NFE2L2, Nuclear factor erythroid 2-related factor 2 in Homo sapiens

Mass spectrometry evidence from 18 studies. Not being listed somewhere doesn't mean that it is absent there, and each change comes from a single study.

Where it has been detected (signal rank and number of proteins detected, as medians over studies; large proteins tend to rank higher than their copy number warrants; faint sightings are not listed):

chorionic villi  no. 960 of 1500 (1 study)
HFFF-TERT fibroblasts (Homo sapiens with human cytomegalovirus)  no. 3800 of 5800 (1 study)

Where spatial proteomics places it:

nucleus, including speckles  HCC827 cells, NCI-H322 cells

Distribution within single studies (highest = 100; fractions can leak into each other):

esophagus cancer cell lines 100, endometrium cancer cell lines 52, urinary tract cancer cells 52, bone cancer cell lines 33, down to soft tissue cancer cell lines 17

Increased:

human ALL-SIL T-cell acute lymphoblastic leukemia cells | triciribine (6 h) vs DMSO (6 h) | 1.7× (n=4)
cultured human cells | covalent PIN1 inhibitor CL41 vs DMSO | 3.2× (n=2)
cultured human cells | covalent PIN1 inhibitor CL71 vs DMSO | 3.4× (n=2)
cultured human cells | covalent PIN1 inhibitor CL74 vs DMSO | 3.3× (n=2)
parental human NCI-H1299 lung adenocarcinoma cells | CDDO-Me vs untreated | 2.7× (n=3)
human NCI-H1299 lung adenocarcinoma cells with doxycycline-inducible ZNF746 | CDDO-Me vs untreated, in uninduced ZNF746 line | 2.6× (n=3)
human NCI-H1299 lung adenocarcinoma cells with doxycycline-inducible ZNF746 | CDDO-Me vs no CDDO-Me, with doxycycline-induced ZNF746 | 2.3× (n=3)
human HEK293T cells | MLN4924 (2 µM, 6 h) vs DMSO | quantified only in MLN4924 6 h (n=3)
human HEK293T cells | MLN4924 (2 µM, 24 h) vs DMSO | quantified only in MLN4924 24 h (n=3)
human HEK293T cells | MG132 vs DMSO in cysteine-free medium | 6.2× (n=4)
human HEK293T cells | MLN4924 vs DMSO in cysteine-free medium | 13× (n=4)
human Huh7 hepatoma cells | 10 mM FAC with copper vs untreated | 1.5× (n=4)
human IMR90 lung fibroblasts | 8 uM Bortezomib (4 h) vs untreated, proliferative cells | 8.5× (n=4)
human IMR90 lung fibroblasts | 8 uM Bortezomib (4 h) vs untreated, senescent cells | 8.3× (n=4)
human KOLF2.1J iPSCs differentiated into neurons in culture | day 10 of neuronal differentiation vs undifferentiated iPSCs | 1.6× (n=5)
human KOLF2.1J iPSCs differentiated into neurons in culture | day 14 of neuronal differentiation vs undifferentiated iPSCs | 1.8× (n=5)
human KOLF2.1J iPSCs differentiated into neurons in culture | day 21 of neuronal differentiation vs undifferentiated iPSCs | 1.8× (n=5)
human KOLF2.1J iPSCs differentiated into neurons in culture | day 28 of neuronal differentiation vs undifferentiated iPSCs | 1.9× (n=5)
human KASUMI-10 acute lymphoblastic leukemia cells | triciribine (6 h) vs DMSO (6 h) | 1.5× (n=4)
human KASUMI-2 acute lymphoblastic leukemia cells | triciribine (6 h) vs DMSO (6 h) | 1.5× (n=4)

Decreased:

human A549 cells | influenza A virus infection (18 h) vs mock | quantified only in mock (n=3)
human CHLA-25 Ewing sarcoma cells with doxycycline-inducible EWSR1-ERG shRNA | doxycycline-induced EWSR1-ERG knockdown vs untreated | 1.9× (n=3)
human ReNcell neural stem cells differentiated into neurons | day 3 vs day 0 of neuronal induction, 2D culture | 2.4× (n=2)
human ReNcell neural stem cells differentiated into neurons | day 8 vs day 0 of neuronal induction, 2D culture | 1.6× (n=2)
human ReNcell neural stem cells differentiated into neurons | day 18 vs day 0 of neuronal induction, 2D culture | 1.7× (n=2)

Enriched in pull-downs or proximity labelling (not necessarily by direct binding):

streptavidin pull-downs of biotinylated proteins from human HEK293T cells expressing miniTurbo fusions | NRF2 wild-type miniTurbo pull-down vs NLS-miniTurbo control | quantified only in NRF2 WT (n=3)
streptavidin pull-downs of biotinylated proteins from human HEK293T cells expressing miniTurbo fusions | NRF2 E79Q miniTurbo pull-down vs NLS-miniTurbo control | quantified only in NRF2 E79Q (n=3)
streptavidin pull-downs of biotinylated proteins from human HEK293T cells expressing miniTurbo fusions | MAFG miniTurbo pull-down (DMSO) vs NLS-miniTurbo control | quantified only in MAFG DMSO (n=2)

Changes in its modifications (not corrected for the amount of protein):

S215 phosphorylation (Q16236): human HCT116 cells | Salmonella infection (30 min) vs uninfected | 2× lower (n=3)
S215 phosphorylation (Q16236): human PANC-1 pancreatic carcinoma cells | vvDD-IL2 vaccinia virus infection vs mock | 1.5× lower (n=4)
S433 phosphorylation (Q16236): human A549 cells | HBSS starvation (1 h) vs fed DMEM | 1.8× lower (n=6)
S433 phosphorylation (Q16236): human HCT116 cells | Salmonella infection (30 min) vs uninfected | 2.1× lower (n=3)
S433 phosphorylation (Q16236): human HCT116 cells | Salmonella infection for 2 h vs 30 min | 1.9× higher (n=3)